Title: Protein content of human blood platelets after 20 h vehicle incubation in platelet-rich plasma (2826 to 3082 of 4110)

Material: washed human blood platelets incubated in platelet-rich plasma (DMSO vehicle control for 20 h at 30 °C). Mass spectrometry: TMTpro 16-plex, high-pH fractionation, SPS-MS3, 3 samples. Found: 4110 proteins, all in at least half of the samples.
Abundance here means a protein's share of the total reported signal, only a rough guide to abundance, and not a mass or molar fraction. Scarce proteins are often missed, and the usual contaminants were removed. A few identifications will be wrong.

rank	id	accession	abundance (ppm)
2826	TWF1	Q12792	51
2827	TNFAIP8	O95379	51
2828	SRM	P19623	51
2829	KIAA2013	Q8IYS2	51
2830	OTUD4	Q01804	51
2831	PTBP3	O95758	51
2832	AAK1	A0A096LP25	51
2833	COX4NB	Q53Y03	50
2834	B4DWW0	B4DWW0	50
2835	LANCL3	Q6ZV70	50
2836	hCG_18987	A0A384MDS4	50
2837	TSPAN15	O95858	50
2838	ABHD4	Q8TB40	50
2839	MFSD1	A0A494C105	50
2840	BAF53A	Q6FI97	50
2841	SLC22A23	A1A5C7	50
2842	SLC25A40	Q8TBP6	50
2843	PIGN	K7ELE1	50
2844	UPF3B	Q9BZI7	50
2845	C19orf25	Q9UFG5	50
2846	ARRDC1	Q5T370	50
2847	KIF1B	Q4R9M9	50
2848	Q96L52	Q96L52	50
2849	INPP4A	Q96PE3	50
2850	RCHY1	G3FDP5	50
2851	NDUFA4	O00483	50
2852	DRG1	Q9Y295	50
2853	CD69	Q07108	50
2854	APOC3	A3KPE2	50
2855	CTDSPL	O15194	49
2856	CHMP7	Q8WUX9	49
2857	B7ZA94	B7ZA94	49
2858	TUB4q	A0A183YE00	49
2859	LSM2	Q9Y333	49
2860	ARHGEF18	A0A804CAZ4	49
2861	A8K935	A8K935	49
2862	PIK3C2A	L7RRS0	49
2863	FXR2	P51116	49
2864	LHPP	Q9H008	49
2865	SAV1	Q9H4B6	49
2866	ZC3H7A	Q8IWR0	49
2867	TXNL4B	Q9NX01	49
2868	RABIF	P47224	49
2869	INAFM2	P0DMQ5	49
2870	CASP4	P49662	49
2871	DCN	P07585	49
2872	LMF2	Q9BU23	49
2873	RNASEH2B	A0A2R8Y7Q3	48
2874	FAM120B	F5GY05	48
2875	GSTM5	Q5T8R2	48
2876	RASA2	A0A0A0MSJ9	48
2877	PARP10	A2RUM0	48
2878	TMEM205	Q6UW68	48
2879	IDI1	Q13907	48
2880	DHTKD1	Q96HY7	48
2881	TSFM	P43897	48
2882	NKIRAS2	A0A024R1Z4	48
2883	STX5	Q13190	48
2884	CLTA	P09496	48
2885	PRKACB	P22694	48
2886	SNX12	A0A087X0R6	48
2887	MBOAT7	Q96N66	48
2888	HINT3	Q9NQE9	48
2889	SMC3	Q86VX4	48
2890	MAT2A	P31153	48
2891	F8W031	F8W031	48
2892	NDUFA8	P51970	48
2893	GXYLT1	Q4G148	47
2894	TMEM165	Q9HC07	47
2895	LGP1	A0A024R1Y7	47
2896	LPCAT1	Q8NF37	47
2897	B4DS79	B4DS79	47
2898	ITM2B	Q9Y287	47
2899	B7ZB80	B7ZB80	47
2900	CUL9	Q8IWT3	47
2901	ATG2B	Q96BY7	47
2902	IDNK	Q5T6J7	47
2903	TMED3	A0A140VKD1	47
2904	HDHD3	Q9BSH5	47
2905	STK11	Q15831	47
2906	ARRB2	P32121	47
2907	PDK3	Q15120	47
2908	A0A140VK00	A0A140VK00	47
2909	SMG1	Q96Q15	47
2910	EPG5	Q9HCE0	47
2911	GOLPH3L	Q9H4A5	47
2912	SNX27	Q96L92	47
2913	RPLP1	A0A024R608	47
2914	CAPRIN1	Q14444	47
2915	MTMR6	Q9Y217	47
2916	PLOD3	O60568	47
2917	FAM98A	I6L9E8	47
2918	TXN2	Q99757	47
2919	CPT1B	A2RRE8	47
2920	NDUFA11	Q86Y39	47
2921	RAA1	W0UV28	47
2922	EZR	Q6NUR7	47
2923	hCG_1987383	D3DTP7	46
2924	B3KMH8	B3KMH8	46
2925	MRPL40	Q9NQ50	46
2926	DNAJB4	Q9UDY4	46
2927	INPP5F	Q9Y2H2	46
2928	GNAI3	P08754	46
2929	OSTC	Q9NRP0	46
2930	Q53HP2	Q53HP2	46
2931	A0A140VK09	A0A140VK09	46
2932	GET4	Q7L5D6	46
2933	B3GAT3	Q5U676	46
2934	NME4	Q4TT34	46
2935	VPS26C	A8MTY9	46
2936	KGD4	P82909	46
2937	TYK2	E9PM19	46
2938	RABL3	Q5HYI8	46
2939	ARMC10	Q8N2F6	46
2940	STX16	O14662	46
2941	MOB2	A0A087WVS8	46
2942	KPNA6	O60684	46
2943	B2RAJ6	B2RAJ6	46
2944	GLCE	O94923	46
2945	MRPL15	Q9P015	45
2946	COX7C	P15954	45
2947	A0A140VKE3	A0A140VKE3	45
2948	THNSL1	Q8IYQ7	45
2949	MPHOSPH9	Q99550	45
2950	PEX3	P56589	45
2951	GNE	Q6QNY5	45
2952	Q5TZW2	Q5TZW2	45
2953	TAB2	Q9NYJ8	45
2954	E9PSI1	E9PSI1	45
2955	OSBPL2	A0A2R8YEX0	45
2956	PSMD9	O00233	45
2957	SMCR8	Q8TEV9	45
2958	B7Z881	B7Z881	45
2959	NARS2	Q96I59	45
2960	B4DJI2	B4DJI2	45
2961	IGHG4	P01861	45
2962	LAMA5	O15230	45
2963	CARHSP1	Q9Y2V2	45
2964	STX12	Q86Y82	45
2965	AUH	Q13825	45
2966	A0A384NY64	A0A384NY64	44
2967	LAMB2	P55268	44
2968	CAMLG	P49069	44
2969	CLDN5	O00501	44
2970	A8K2S7	A8K2S7	44
2971	COCH	H0YJW4	44
2972	PDDC1	B7ZKW4	44
2973	APOD	C9JF17	44
2974	MLYCD	O95822	44
2975	CAPZA1	P52907	44
2976	FGGY	Q96C11	44
2977	BST1	Q10588	44
2978	ANKLE2	A0A220T1R9	44
2979	B2R745	B2R745	44
2980	CCDC9B	Q6ZUT6	44
2981	SLC27A2	O14975	44
2982	BMP2K	Q9NSY1	44
2983	UEVLD	Q8IX04	44
2984	AGPAT5	Q6NUM7	44
2985	ANKRD13A	Q8IZ07	44
2986	SCAMP4	Q969E2	44
2987	RPLP2	P05387	44
2988	TARS2	F6S7Q7	44
2989	DENND2D	A0A024R0H5	44
2990	BET1	H7C1N3	44
2991	PKN2	Q16513	44
2992	RRAS2	P62070	44
2993	REEP4	Q9H6H4	43
2994	MOB3A	Q96BX8	43
2995	RANBP9	Q96S59	43
2996	PTGIR	Q2YD89	43
2997	POFUT1	Q9H488	43
2998	VAMP2	J3QRU4	43
2999	ALG11	Q2TAA5	43
3000	C2orf69	Q8N8R5	43
3001	DCAKD	Q8WVC6	43
3002	PUS1	G8JLB3	43
3003	RBP4	Q5VY30	43
3004	BLOC1S1	P78537	43
3005	A8K4K9	A8K4K9	43
3006	PPL	K7EKI8	43
3007	MGAT1	P26572	43
3008	TP53RK	Q96S44	43
3009	PSMB10	P40306	43
3010	B4DKS0	B4DKS0	43
3011	RMND5A	Q9H871	43
3012	COLEC11	Q9BWP8	43
3013	ABR	Q12979	43
3014	GYS2	A0A024RAU5	43
3015	Q6ZMY0	Q6ZMY0	43
3016	MAP3K4	F5H538	42
3017	LAT2	Q9GZY6	42
3018	NQO2	A0A024QZT9	42
3019	B3KPL1	B3KPL1	42
3020	RAB11B	Q15907	42
3021	B7Z6V5	B7Z6V5	42
3022	NDUFB3	O43676	42
3023	SCAI	Q8N9R8	42
3024	MRPL49	Q13405	42
3025	PPP3CB	Q5F2F8	42
3026	MAP7D3	Q8IWC1	42
3027	HEXA	Q9BVJ8	42
3028	PGAM5	Q96HS1	42
3029	CDH6	P55285	42
3030	SHINC3	A6QKW0	42
3031	CASP2	P42575	41
3032	SPG7	A0A2R8Y4Y7	41
3033	UBFD1	O14562	41
3034	MSRB3	H0YFW5	41
3035	AKAP10	O43572	41
3036	B4DGE7	B4DGE7	41
3037	GDPD1	J3QQN7	41
3038	MFSD10	Q14728	41
3039	TBC1D8B	Q0IIM8	41
3040	MDP1	Q86V88	41
3041	PKM2	A0A024R5Z9	41
3042	CASP8	Q6NVI2	41
3043	B4DP94	B4DP94	41
3044	FDXR	A0A0A0MT64	41
3045	CXCL3	P19876	40
3046	B4DUF8	B4DUF8	40
3047	A0A5C2GL69	A0A5C2GL69	40
3048	GRB10	Q13322	40
3049	B7Z322	B7Z322	40
3050	THOP1	Q96CV8	40
3051	hfzo1	Q4AEJ3	40
3052	ELAVL1	Q15717	40
3053	L3HYPDH	Q96EM0	40
3054	B4DZK0	B4DZK0	40
3055	A0A384P5U7	A0A384P5U7	40
3056	PYM1	Q9BRP8	40
3057	WDR77	A0A024R0H7	40
3058	B4DZF1	B4DZF1	40
3059	VCAM1	P19320	40
3060	HSPA13	P48723	40
3061	A0A140VKC8	A0A140VKC8	40
3062	TTC39B	Q5VTQ0	40
3063	ZSWIM8	S4R410	40
3064	HSPE1	B8ZZ54	40
3065	H2AC20	Q16777	39
3066	TRMT10C	Q7L0Y3	39
3067	MRPS12	A0A024R0H2	39
3068	SF3B2	Q13435	39
3069	HECTD1	Q9ULT8	39
3070	B2R7T2	B2R7T2	39
3071	hCG_2039668	A0A024R987	39
3072	A8K285	A8K285	39
3073	ANAPC7	Q9UJX3	39
3074	TREML2	Q5T2D2	39
3075	HNRNPF	P52597	39
3076	PLGRKT	Q9HBL7	39
3077	COL4A2	A0A024RDW8	39
3078	ACTG1	I3L4N8	39
3079	HNRNPA1	F8W6I7	39
3080	RARRES2	C9J8S2	39
3081	GABARAP	O95166	39
3082	A0A140VK46	A0A140VK46	39